== ABC-type transport, permease protein (BT_0926), Bacteroides thetaiotaomicron ==

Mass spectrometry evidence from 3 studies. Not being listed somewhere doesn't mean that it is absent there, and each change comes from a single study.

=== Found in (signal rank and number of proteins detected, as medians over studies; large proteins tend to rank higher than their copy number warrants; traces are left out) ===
• cultured cells — no. 1100 of 2200 (1 study)

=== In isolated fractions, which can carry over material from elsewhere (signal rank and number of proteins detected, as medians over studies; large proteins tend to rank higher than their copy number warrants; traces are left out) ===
• cultured cells, membranes — no. 390 of 3200 (1 study)

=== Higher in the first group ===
• mucin vs glucose as sole carbon source — Bacteroides thetaiotaomicron VPI-5482 cultures in minimal medium — quantified only in Mucin (n=3)
• yeast protein vs glucose as sole carbon source — Bacteroides thetaiotaomicron VPI-5482 cultures in minimal medium — quantified only in Yeast protein (n=3)
• ppGpp0 in rokA deletion vs rokA deletion alone — whole cells of Bacteroides thetaiotaomicron VPI-5482 — 1.6-fold (n=5)

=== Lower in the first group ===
• BT1221 (G6PDH) deletion vs wild type — whole cells of Bacteroides thetaiotaomicron VPI-5482 — 1.6-fold (n=6)